Calcium-regulated heat-stable protein of 24 kDa (EGM_11465), Macaca fascicularis

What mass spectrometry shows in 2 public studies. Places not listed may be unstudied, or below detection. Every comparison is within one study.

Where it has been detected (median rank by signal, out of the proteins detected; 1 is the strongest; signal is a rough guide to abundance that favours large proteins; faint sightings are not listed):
- liver: rank 890 of 4300 (1 study)
- cerebral cortex: rank 2500 of 5300 (1 study)
- spinal cord: rank 2600 of 5200 (1 study)